LPE O-18:2

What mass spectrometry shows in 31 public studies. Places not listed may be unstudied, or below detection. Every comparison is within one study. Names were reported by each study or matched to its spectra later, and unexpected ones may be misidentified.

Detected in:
  cerebral cortex (Mus musculus)  3 studies
  blood plasma (Homo sapiens)  2 studies
  left ventricle (Homo sapiens)  2 studies
  skeletal muscle (Mus musculus)  2 studies
  liver (Mus musculus)  2 studies
  basal ganglia (Mus musculus)  2 studies
  cerebellum (Mus musculus)  2 studies
  hippocampus (Mus musculus)  2 studies
  hypothalamus (Mus musculus)  2 studies
  medulla (Mus musculus)  2 studies
  midbrain (Mus musculus)  2 studies
  olfactory bulb (Mus musculus)  2 studies
  pons (Mus musculus)  2 studies
  thalamus (Mus musculus)  2 studies
  cultured cells (Trypanosoma brucei brucei)  2 studies
  skeletal muscle (Danio rerio)  1 study
  whole body (Haemonchus contortus)  1 study
  HEK293 cells (Homo sapiens)  1 study
  BE(1)N cells (Homo sapiens)  1 study
  BE(2) cells (Homo sapiens)  1 study
  CHLA-122 cells (Homo sapiens)  1 study
  CHLA-136 cells (Homo sapiens)  1 study
  CHLA-15 cells (Homo sapiens)  1 study
  CHLA-20 cells (Homo sapiens)  1 study
  COG-N-144 cells (Homo sapiens)  1 study
  COG-N-145 cells (Homo sapiens)  1 study
  bone (Homo sapiens)  1 study
  brain organoids (Homo sapiens)  1 study
  intestinal lumen (Homo sapiens)  1 study
  stool (Homo sapiens)  1 study
  A549 cells (Homo sapiens)  1 study
  A549 cells (Homo sapiens with Rickettsia parkeri)  1 study
  feces (Homo sapiens)  1 study
  MIA PaCa-2 cells (Homo sapiens)  1 study
  frontal cortex (Homo sapiens)  1 study
  blood (Homo sapiens)  1 study
  RCC4 cells (Homo sapiens)  1 study
  dorsolateral prefrontal cortex (Homo sapiens)  1 study
  brain (Mesocricetus auratus)  1 study
  adrenal gland (Mus musculus)  1 study
  brain (Mus musculus)  1 study
  brown adipose tissue (Mus musculus)  1 study
  ear skin (Mus musculus)  1 study
  eye (Mus musculus)  1 study
  feces (Mus musculus)  1 study
  kidney (Mus musculus)  1 study
  small intestine (Mus musculus)  1 study
  testis (Mus musculus)  1 study
  epididymal adipose tissue (Mus musculus)  1 study
  lung (Mus musculus)  1 study
  white adipose tissue (Mus musculus)  1 study
  blood serum (Rattus norvegicus)  1 study
  hippocampus (Rattus norvegicus)  1 study
  gastrocnemius muscle (Rattus norvegicus)  1 study
  kidney (Rattus norvegicus)  1 study
  lung (Rattus norvegicus)  1 study
  optic chiasm (Xenopus laevis)  1 study
  optic tectum (Xenopus laevis)  1 study

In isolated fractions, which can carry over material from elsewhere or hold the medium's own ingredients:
  skeletal muscle, mitochondria (Mus musculus)  1 study

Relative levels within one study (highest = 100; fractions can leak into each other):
  Mus musculus: medulla 100, pons 72, thalamus 45, midbrain 40, down to olfactory bulb 15

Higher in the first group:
  PTEN and TP53 knockout vs wild type, both 1 month old, in human iPSC-derived brain organoids: 1.9-fold (n=5)
  aged (112 weeks) vs young (8 weeks), in cerebral cortex of male C57BL/6J mice: 2-fold (n=5)

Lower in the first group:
  skeletonised bone after 219-872 days outdoors vs fresh bone before placement, in anterior midshaft tibial cortical bone of human female body donors: 42-fold (n=4)
  MMV688279 (0.5 µM, 5 h) vs DMSO, in cultured bloodstream-form Trypanosoma brucei brucei strain 427 cells: 1.8-fold (n=4)
  colorectal adenoma vs healthy controls, in human feces: 2.4-fold (n=30)

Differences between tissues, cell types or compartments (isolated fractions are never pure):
  cerebellum vs cerebral cortex, in brain regions of 92-week-old wild-type C57BL/6N mice: 1.8-fold higher (n=16)